**Thymidylate synthase (thyA), Cupriavidus metallidurans**

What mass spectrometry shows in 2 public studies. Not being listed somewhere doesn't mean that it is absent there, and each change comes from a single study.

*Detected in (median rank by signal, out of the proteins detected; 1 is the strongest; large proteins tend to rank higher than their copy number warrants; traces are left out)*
cultured cells; rank 600 of 1900 (2 studies, 250 to 950)

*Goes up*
Cupriavidus metallidurans CH34 cells in mineral water; copper ions (3 days) vs untreated: 5.5-fold (n=3)
Cupriavidus metallidurans CH34 cells in mineral water; copper ions (4 days) vs untreated: 7.9-fold (n=3)